== Dental plaque metabolites in caries-active adults after 12 weeks of arginine or fluoride toothpaste ==

Adults with active caries used either a fluoride-free toothpaste with 1.5% arginine or a sodium fluoride toothpaste for 12 weeks, and their supragingival plaque was compared with baseline samples. Both toothpaste groups are combined. Arginine feeds ammonia-producing bacteria that neutralise plaque acid, while fluoride helps remineralise enamel and dampens bacterial glycolysis.

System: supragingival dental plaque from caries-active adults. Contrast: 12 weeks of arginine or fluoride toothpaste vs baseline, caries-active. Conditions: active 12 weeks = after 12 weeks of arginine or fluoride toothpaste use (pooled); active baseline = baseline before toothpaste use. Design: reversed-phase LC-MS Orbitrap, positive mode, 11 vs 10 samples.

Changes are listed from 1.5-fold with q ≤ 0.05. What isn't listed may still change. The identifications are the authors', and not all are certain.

Of 100 compounds compared, none was higher and 2 lower in “active 12 weeks” than in “active baseline”.

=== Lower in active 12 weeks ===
- Cytidine: 2.5x, 10/11 agree, q=0.01
- Adenosine: 2.3x, 11/11 agree, q=0.01

Cytidine and adenosine, two of the compounds that fall, are both nucleosides, which suggests a shift in nucleic acid turnover within the biofilm. Pooling of the two toothpastes and the lack of an untreated group mean the effect cannot be tied to arginine or fluoride specifically.